ACBP2 (Acyl-CoA-binding domain-containing protein 2) in Oryza sativa

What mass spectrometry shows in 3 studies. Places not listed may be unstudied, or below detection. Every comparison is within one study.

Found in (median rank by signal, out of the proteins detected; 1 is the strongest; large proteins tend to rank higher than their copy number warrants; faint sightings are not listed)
  seedling; no. 520 of 4200 (1 study)
  shoot (Oryza sativa with Rhizoctonia solani); no. 1100 of 4300 (1 study)
  shoot; no. 1200 of 4300 (1 study)
  seed; no. 1500 of 6000 (1 study)

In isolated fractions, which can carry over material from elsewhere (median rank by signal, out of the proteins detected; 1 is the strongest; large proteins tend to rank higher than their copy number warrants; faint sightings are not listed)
  shoot, extracellular vesicles; no. 350 of 3900 (1 study)
  shoot, extracellular vesicles (Oryza sativa with Rhizoctonia solani); no. 350 of 3300 (1 study)

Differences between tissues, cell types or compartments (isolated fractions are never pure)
  Oryza sativa; seed vs leaf: quantified only in seed (n=3)